Title: PA1877 (Probable secretion protein) in Pseudomonas aeruginosa

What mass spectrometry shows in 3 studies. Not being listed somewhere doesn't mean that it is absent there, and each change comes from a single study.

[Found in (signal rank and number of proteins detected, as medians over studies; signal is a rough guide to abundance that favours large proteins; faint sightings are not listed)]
- cultured cells: #2100 of 3800 (2 studies, 2100 to 2200)

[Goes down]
- oxaborole-resistant mutant 5 vs wild type [Pseudomonas aeruginosa cultured in LB medium to early stationary phase]: 2.5-fold (n=4)
- oxaborole-resistant mutant 7 vs wild type [Pseudomonas aeruginosa cultured in LB medium to early stationary phase]: 1.9-fold (n=4)
- oxaborole-resistant mutant 11 vs wild type [Pseudomonas aeruginosa cultured in LB medium to early stationary phase]: 2.4-fold (n=4)